Glycine max LOC100789296 MI domain-containing protein [I1JGR4]

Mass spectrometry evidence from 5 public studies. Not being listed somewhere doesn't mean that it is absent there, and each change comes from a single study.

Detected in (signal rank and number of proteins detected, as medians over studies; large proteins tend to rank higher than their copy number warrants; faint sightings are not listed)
* root | #450 of 5500 (1 study)
* radicle | #430 of 3100 (1 study)
* alternative protein food | #520 of 4300 (1 study)
* seed | #700 of 3500 (1 study)
* leaf | #2400 of 7200 (1 study)